# Toxoplasma gondii TGGT1_231410, Uncharacterized protein

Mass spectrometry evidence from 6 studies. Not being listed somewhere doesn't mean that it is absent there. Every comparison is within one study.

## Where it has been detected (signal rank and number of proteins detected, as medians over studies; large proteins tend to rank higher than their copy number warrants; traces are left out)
• tachyzoites  no. 270 of 4400 (3 studies, 270 to 400)
• cultured cells  no. 360 of 2600 (1 study)

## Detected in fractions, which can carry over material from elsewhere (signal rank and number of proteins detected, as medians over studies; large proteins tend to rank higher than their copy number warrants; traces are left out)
• tachyzoites, cytoskeleton  no. 60 of 980 (1 study)

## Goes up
• Toxoplasma gondii infection vs uninfected [cultured human cells]: quantified only in infected (n=6)